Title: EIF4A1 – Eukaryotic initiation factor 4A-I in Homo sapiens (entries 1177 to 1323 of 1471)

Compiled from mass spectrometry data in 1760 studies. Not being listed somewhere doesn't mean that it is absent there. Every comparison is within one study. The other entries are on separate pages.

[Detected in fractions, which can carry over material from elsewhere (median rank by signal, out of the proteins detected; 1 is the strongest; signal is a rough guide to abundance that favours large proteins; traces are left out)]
- OMM2.5 cells, extracellular vesicles [no. 290 of 1600 (1 study)]
- endothelial cells, extracellular vesicles [no. 250 of 1100 (1 study)]
- liver, low-speed pellet [no. 460 of 3600 (1 study)]
- omentum, extracellular matrix [no. 210 of 730 (1 study)]
- cerebral organoids, extracellular vesicles [no. 270 of 1300 (1 study)]
- DOK cells, migrasomes [no. 360 of 2300 (1 study)]
- glomerulus, extracellular matrix-enriched fraction [no. 250 of 1100 (1 study)]
- cancer-associated fibroblasts, culture medium [no. 490 of 4100 (1 study)]
- Man-13 embryonic stem cells, culture medium [no. 370 of 2300 (1 study)]
- Huh7 cells, polysomes [no. 240 of 990 (1 study)]
- HCC4011 cells, culture medium [no. 230 of 850 (1 study)]
- Kelly cells, plasma membrane [no. 460 of 3400 (1 study)]
- MHCC97L cells, culture medium [no. 260 of 1100 (1 study)]
- SH-SY5Y cells, cell surface [no. 380 of 2300 (1 study)]
- platelets, secretome [no. 350 of 1900 (1 study)]
- MM.1S cells, cell surface [no. 430 of 2900 (1 study)]
- AGS cells, extracellular vesicles (Homo sapiens with Helicobacter pylori) [no. 320 of 1600 (1 study)]
- U2OS cells, mitochondria [no. 370 of 2100 (1 study)]
- Huh7 cells, polysomes (Homo sapiens with Poliovirus) [no. 260 of 990 (1 study)]
- adipocytes, mitochondria [no. 370 of 2000 (1 study)]
- SH-SY5Y cells, mitochondria [no. 440 of 3000 (1 study)]
- SEM cells, cell surface [no. 400 of 2400 (1 study)]
- PANC-1 cells, cell surface [no. 320 of 1400 (1 study)]
- LN-308 cells, culture medium [no. 270 of 1100 (1 study)]
- placenta, extracellular matrix [no. 280 of 1100 (1 study)]
- aorta, anion exchange late peak [no. 340 of 1700 (1 study)]
- spinal microtissues, culture medium [no. 240 of 830 (1 study)]
- dermal fibroblasts, extracellular matrix [no. 310 of 1400 (1 study)]
- AGS cells, extracellular vesicles [no. 320 of 1400 (1 study)]
- colorectal cancer cell lines, culture medium [no. 540 of 4100 (1 study)]
- iPSC-derived astrocytes, extracellular vesicles [no. 510 of 3600 (1 study)]
- stem cells from human exfoliated deciduous teeth, culture medium [no. 390 of 2100 (1 study)]
- fibroblasts, nucleus [no. 690 of 6600 (1 study)]
- NCI-H358 tumoroids, extracellular matrix extract [no. 430 of 2500 (1 study)]
- REH cells, cell surface [no. 410 of 2300 (1 study)]
- neuroblastoma tumoroids, culture medium [no. 300 of 1200 (1 study)]
- gastric mucus, mucus [no. 270 of 970 (1 study)]
- MCF10A cells, extracellular vesicles [no. 340 of 1500 (2 studies, 290 to 390)]
- BEL-1 cells, cell surface [no. 420 of 2300 (1 study)]
- H3255 cells, culture medium [no. 250 of 840 (1 study)]
- iPSC-derived astrocytes, culture medium [no. 490 of 3100 (1 study)]
- K562 cells, mitochondria insoluble fraction [no. 450 of 2700 (1 study)]
- RPMI 8226 cells, cell surface [no. 470 of 2900 (2 studies, 420 to 510)]
- HEK293 cells, mitochondria [no. 470 of 2900 (7 studies, 200 to 920)]
- glioma cells, extracellular vesicles [no. 280 of 980 (1 study)]
- seminal plasma, extracellular vesicles [no. 430 of 2200 (1 study)]
- fibroblasts, nucleus (Homo sapiens with Murine respirovirus) [no. 740 of 6600 (1 study)]
- iPSC-derived astrocytes, extracellular vesicles (Homo sapiens with JC polyomavirus) [no. 550 of 3600 (1 study)]
- blood plasma, depleted of abundant proteins [no. 540 of 3500 (2 studies, 330 to 760)]
- Huh7 cells, polysomes (Homo sapiens with Zika virus) [no. 290 of 960 (1 study)]
- substantia nigra, neuromelanin granules [no. 390 of 1800 (1 study)]
- SK-N-AS cells, plasma membrane [no. 610 of 4400 (1 study)]
- REH cells, nucleus [no. 350 of 1400 (1 study)]
- HEK293T cells, mitochondria [no. 500 of 2800 (2 studies, 290 to 710)]
- SUP-B15 cells, cell surface [no. 460 of 2300 (1 study)]
- lung adenocarcinoma cell lines, membranes [no. 450 of 2200 (1 study)]
- cerebral cortex, microvessels [no. 760 of 6100 (1 study)]
- aorta, whole extract [no. 440 of 2000 (1 study)]
- colorectal cancer organoids, culture medium [no. 620 of 3700 (1 study)]
- brain white matter, myelin [no. 700 of 4600 (1 study)]
- KOPN-8 cells, cell surface [no. 480 of 2100 (1 study)]
- brain, sarkosyl-insoluble fraction [no. 520 of 2500 (1 study)]
- T47D cells, mitochondria [no. 480 of 2100 (1 study)]
- TOM-1 cells, cell surface [no. 520 of 2300 (1 study)]
- urine, extracellular vesicles [no. 460 of 1700 (1 study)]
- HEK293 cells, chromatin [no. 760 of 4500 (1 study)]
- K562 cells, mitochondria [no. 660 of 3100 (1 study)]
- lung, soluble fraction [no. 560 of 2300 (1 study)]
- skin, amyloid fibril extract [no. 550 of 1900 (1 study)]
- angular gyrus, sarkosyl-insoluble fraction [no. 1100 of 7500 (1 study)]
- Caco-2 cells, membranes [no. 710 of 2600 (1 study)]
- MDS-L cells, nucleus [no. 710 of 2400 (1 study)]
- myotubes, culture medium [no. 720 of 2500 (1 study)]
- liver, microsomes [no. 930 of 3800 (1 study)]

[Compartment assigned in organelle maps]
- cytoplasm [MRC-5 cells, fibroblasts, HCT116 cells]
- nucleus (UniProt gives cytoplasm and perinuclear region) [MRC-5 cells, fibroblasts, THP-1 cells]

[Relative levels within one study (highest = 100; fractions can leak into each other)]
- pleura cancer cell lines 100, thyroid cancer cells 92, kidney cancer cell lines 73, skin cancer cell lines 67, down to esophagus cancer cell lines 46
- EBV B lymphoblastoid cells cell surface 100, RS4;11 cells cell surface 94, REH cells cell surface 53, SEM cells cell surface 45, down to KOPN-8 cells cell surface 36
- UT-7 cells 100, OCI-AML5 cells 99, SD-1 cells 99, EOL-1 cells 89, down to ME-1 cells 39
- TALL-104 cells 100, Kasumi-10 cells 98, MOLT-16 cells 79, MOLT-17 cells 41, down to COG-LL-394h cells 11
- PNT2 cells membranes 100, SK-BR-3 cells membranes 80, Caco-2 cells membranes 29
- fractions of trophectoderm stem cells: whole 100, extracellular vesicles 68, nanovesicles 8
- HuH-1 cells 100, HLF cells 95, PH5CH hepatocytes 84, HuH-6 cells 82, down to SNU-387 cells 43
- NCI-H1975 cells 100, BLM cells 70, SK-MEL-147 cells 68, SK-MEL-2 cells 62, down to K562 cells 43
- PANC-1 cells 100, MIA PaCa-2 cells 92, SW1990 cells 81, HPAC cells 75, down to Panc 10.05 cells 45
- HuH-1 cells 100, HLF cells 94, PH5CH cells 83, Huh-6 cells 81, down to SNU-387 cells 42
- PANC-1 cells 100, PANC-1 and stellate cell co-culture 90, pancreatic stellate cells 6
- PANC-1 cells 100, PANC-1 and stellate cell co-culture 100, pancreatic stellate cells 33
- reticulocytes 100, bone marrow reticulocytes 70, red blood cells 32
- fractions of neural stem cells: whole 100, cytosol 96, nucleus 37
- MDA-MB-231 cells mitochondria 100, T47D cells mitochondria 35, MCF-12F cells mitochondria 15
- fractions of HEK293T cells: whole 100, microsomes 64, REEP5-positive ER membrane vesicles 40
- fractions of MDA-MB-231 cells: small extracellular vesicles 100, blebbisomes 55, motile vesicles 45, large extracellular vesicles 29

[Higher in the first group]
- CR-1-31-B (10 nM, 36 h) vs DMSO — human A375 melanoma cells — 1.9-fold (n=4)
- CR-1-31-B (10 nM, 36 h) vs DMSO — BRAF-inhibitor-resistant human A375R melanoma cells selected with PLX4032 — 1.6-fold (n=4)
- EBV infection (2 days) vs uninfected — primary B cells isolated from human peripheral blood and cultured — 2.5-fold (n=3)
- EBV infection (4 days) vs uninfected — primary B cells isolated from human peripheral blood and cultured — 2.7-fold (n=3)
- EBV infection (7 days) vs uninfected — primary B cells isolated from human peripheral blood and cultured — 2.2-fold (n=3)
- EBV infection (14 days) vs uninfected — primary B cells isolated from human peripheral blood and cultured — 1.9-fold (n=3)
- EBV infection (28 days) vs uninfected — primary B cells isolated from human peripheral blood and cultured — 1.9-fold (n=3)
- RS-35d (20 µM, 24 h) vs DMSO vehicle — human BxPC-3 pancreatic ductal adenocarcinoma cells — 1.5-fold (n=3)
- TNFa-mix vs untreated — human Caco-2 cells — 1.5-fold (n=6)
- SARS-CoV-2 infection (24 h) vs mock — human Calu-3 cells — 1.7-fold (n=3)
- 48 h after BCR stimulation vs before stimulation — primary chronic lymphocytic leukemia B cells from peripheral blood of patients, cultured ex vivo — 2-fold (n=6)
- 96 h after BCR stimulation vs before stimulation — primary chronic lymphocytic leukemia B cells from peripheral blood of patients, cultured ex vivo — 2.2-fold (n=6)
- colon tumour vs non-tumour mucosa — extracellular vesicles isolated from the interstitium of human colon tissue — 2.3-fold (n=10)
- colorectal adenocarcinoma vs matched benign colonic mucosa — colorectal adenocarcinoma tissue of colorectal cancer patients vs colonic mucosa of colorectal cancer patients — 1.6-fold (n=15)
- toxic epidermal necrolysis vs healthy skin — pan-cytokeratin-positive keratinocytes laser-microdissected from FFPE skin biopsies of people — 1.7-fold (n=5)
- heat shock vs control — crude chromatin fraction of human HEK293 cells — 1.5-fold (n=3)
- Httex1 72Q-GFP vs GFP alone — urea-soluble insoluble fraction of human HEK293 cells transfected with huntingtin exon 1 constructs — 1.6-fold (n=3)
- GTPBP8 knockout vs wild type — mitochondria isolated from human HEK293 cells — 1.8-fold (n=3)
- MG132 vs DMSO in cysteine-free medium — human HEK293T cells — 2.5-fold (n=4)
- MLN4924 vs DMSO in cysteine-free medium — human HEK293T cells — 1.5-fold (n=4)
- HNF4A DNA-binding domain deletion vs wild type, at day 9 — hepatic progenitor cells (day 9 of differentiation) derived from human embryonic stem cells — 1.5-fold (n=4)
- iPSC 201B7 vs parental dermal fibroblasts — human induced pluripotent stem cells 201B7 vs human dermal fibroblasts HDF1388 in culture — 1.8-fold (n=3)
- lesional psoriasis skin vs healthy control skin — laser-microdissected inner epidermis (excluding stratum corneum) of human skin biopsies — 1.6-fold (n=8)
- chronic BRAF-inhibitor resistant vs parental, both DMSO-treated — human K029A melanoma cells — 1.5-fold (n=3)
- polyomavirus BK nephropathy vs stable graft function control — formalin-fixed paraffin-embedded kidney transplant biopsies from patients — 4.3-fold (n=5, technical repeats)
- lung adenocarcinoma vs matched adjacent normal lung — surgically resected lung tissue from lung adenocarcinoma patients — 2.4-fold (n=22)
- CL1-5 cell line vs CL1-0 cell line — membrane proteins from human lung adenocarcinoma cell lines — 1.6-fold (n=3)
- fibrotic uninvolved airways vs non-fibrotic control airways — airway cells laser-microdissected from human lung tissue sections — 1.7-fold (n=6)
- fibrotic honeycomb airways vs non-fibrotic control airways — airway cells laser-microdissected from human lung tissue sections — 1.8-fold (n=6)
- stimulation (anti-CD3/CD28, IL-12, IL-18, 18 h) vs IL-2 only — IL-2 expanded human MAIT cells isolated from blood and cultured — 1.6-fold (n=4)
- neutrophils from G-CSF-treated donors vs healthy donors — cytosol of neutrophils from human blood — 2.2-fold (n=3)
- 12 h after enzymatic dissociation vs undissociated monolayer — human induced pluripotent stem cell-derived retinal pigment epithelium monolayers — 1.7-fold (n=3)
- 48 h after enzymatic dissociation vs undissociated monolayer — human induced pluripotent stem cell-derived retinal pigment epithelium monolayers — 1.9-fold (n=3)
- psoriatic lesional skin vs healthy skin — skin biopsies of human volunteers and psoriasis patients — 3.7-fold (n=5)
- lesional vs normally looking skin of psoriasis patients — skin biopsies of human volunteers and psoriasis patients — 2.4-fold (n=5)
- 7 days after wounding vs 1 day after wounding — full-thickness skin biopsies from leg wounds of healthy older adults — 1.6-fold (n=14)

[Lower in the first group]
- 6 Gy irradiation (48 h) vs untreated, in PBRM1 knockout cells — human 1BR3-hTERT immortalized fibroblasts — 1.3-fold (n=2)
- gemcitabine (20 nM, 24 h) vs untreated — human A375 melanoma cells — 1.6-fold (n=3)
- vemurafenib (24 h) vs untreated — human A375 melanoma cells — 1.7-fold (n=3)
- term vs second trimester gestation — extracellular vesicles isolated from human amniotic fluid — 1.6-fold (n=6)
- adipogenic differentiation (14 days) vs undifferentiated — human bone marrow-derived mesenchymal stromal cells expanded in culture — 1.7-fold (n=5)
- ulipristal acetate (12 weeks) vs before treatment — laser-capture microdissected lobular epithelium and peri-lobular stroma from breast tissue of premenopausal women — 1.7-fold (n=4)
- TWS119 (7 µmol/L) vs DMSO — chronically stimulated human primary CD8+ T cells expanded in culture — 1.7-fold (n=3)
- day 25 vs day 0 of differentiation — human cerebral organoids derived from stem cells — 1.6-fold (n=4)
- day 43 vs day 0 of differentiation — human cerebral organoids derived from stem cells — 1.6-fold (n=4)
- day 70 vs day 0 of differentiation — human cerebral organoids derived from stem cells — 1.7-fold (n=4)
- day 120 vs day 0 of differentiation — human cerebral organoids derived from stem cells — 1.8-fold (n=4)
- cortical organoids (IDMA medium) vs undifferentiated iPSCs — 10-week cortical organoids differentiated from human induced pluripotent stem cells vs human induced pluripotent stem cells (UCLiOO017-A-1 line) — 1.7-fold (n=3)
- cortical organoids (BrainPhys medium) vs undifferentiated iPSCs — 10-week cortical organoids differentiated from human induced pluripotent stem cells vs human induced pluripotent stem cells (UCLiOO017-A-1 line) — 2-fold (n=3)
- STM METTL3 inhibitor vs DMSO — cultured human cells — 1.5-fold (n=4)
- 14 days of differentiation (PBS) vs undifferentiated — human neural stem cells differentiated in culture for 14 days vs human neural stem cells in culture — 1.8-fold (n=3)
- 30 days of differentiation vs undifferentiated stem cells — human neocortex-derived neuroepithelial stem cell cultures — 2.9-fold (n=3)
- 60 days of differentiation vs undifferentiated stem cells — human neocortex-derived neuroepithelial stem cell cultures — 2.9-fold (n=3)
- 90 days of differentiation vs undifferentiated stem cells — human neocortex-derived neuroepithelial stem cell cultures — 3.1-fold (n=3)